== L-glutamine--4-(methylsulfanyl)-2-oxobutanoate aminotransferase (mtnE) in Bacillus subtilis [O31665] ==

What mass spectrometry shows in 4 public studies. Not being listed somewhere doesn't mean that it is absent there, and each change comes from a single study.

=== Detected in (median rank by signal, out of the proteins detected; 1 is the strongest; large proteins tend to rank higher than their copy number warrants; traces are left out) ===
• pellicle biofilm  rank 330 of 2500 (1 study)

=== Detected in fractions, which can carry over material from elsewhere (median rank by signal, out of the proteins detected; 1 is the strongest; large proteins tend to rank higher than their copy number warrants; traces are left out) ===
• cultured cells, cytosol  rank 320 of 1100 (1 study)

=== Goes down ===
• subtilin-induced IsaA production (2 h) vs non-induced — cytosolic fraction of Bacillus subtilis 168 carrying pRAG3::isaA grown in LB medium — quantified only in non-induced (n=3)
• 60 min at 54 °C vs before heat shock, ymcA deletion — Bacillus subtilis cultures grown in LB medium at 37 °C — 3.4-fold (n=3)